# Rattus norvegicus Loxl4, Lysyl oxidase homolog 4

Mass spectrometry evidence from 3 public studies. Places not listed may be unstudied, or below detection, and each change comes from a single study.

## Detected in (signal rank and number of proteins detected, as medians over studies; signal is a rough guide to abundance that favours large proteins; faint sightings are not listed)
• urine | no. 1300 of 1900 (1 study)
• RCS cells | no. 2200 of 3400 (1 study)

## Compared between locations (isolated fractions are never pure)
• defect callus with scaffold vs contralateral bone, non-diabetic rats, 21 days — femoral bone tissue of rats — 1.6× lower (n=4)
• defect callus with scaffold vs contralateral bone, diabetic rats, 21 days — femoral bone tissue of rats — 1.4× lower (n=4)